SPBC1709.03, Uncharacterized endoplasmic reticulum membrane protein C1709.03, Schizosaccharomyces pombe

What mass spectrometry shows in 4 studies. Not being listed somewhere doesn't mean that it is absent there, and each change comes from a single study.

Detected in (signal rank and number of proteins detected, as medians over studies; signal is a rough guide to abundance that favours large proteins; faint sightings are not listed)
  cultured cells	rank 1600 of 3000 (2 studies, 1400 to 1900)

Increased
  phosphate-free medium for 8 h vs before starvation — Schizosaccharomyces pombe whole-cell lysates — 1.5-fold
  phosphate-free medium for 12 h vs before starvation — Schizosaccharomyces pombe whole-cell lysates — 1.5-fold
  phosphate-free medium for 24 h vs before starvation — Schizosaccharomyces pombe whole-cell lysates — 1.5-fold
  phosphate starvation for 12 h vs phosphate-replete medium — culture medium of Schizosaccharomyces pombe cells grown in defined synthetic medium for 12 h — 4.5-fold (n=3)

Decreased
  thiamine (3 h, slp1 repression) vs no thiamine (3 h) — fission yeast p41-nmt1:slp1 cells grown in EMM — 1.6-fold (n=4)